Title: Sus scrofa ral transcription factor IIA subunit 1 (GTF2A1) [ENSSSCP00000002613.3]

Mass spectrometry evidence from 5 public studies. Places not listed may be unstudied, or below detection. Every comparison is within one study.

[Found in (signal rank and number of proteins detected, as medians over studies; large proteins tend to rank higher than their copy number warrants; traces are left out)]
- pancreatic ductal organoids  no. 3200 of 8300 (1 study)
- longissimus dorsi muscle  no. 2500 of 5100 (1 study)
- pancreas  no. 3000 of 6900 (1 study)
- endometrium  no. 3200 of 5100 (1 study)
- anterior pituitary cells  no. 4000 of 6400 (1 study)

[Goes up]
- longissimus dorsi muscle of small-body Lijiang pigs; 6 months vs 0 months old, small-body Lijiang pigs: 1.6× (n=3)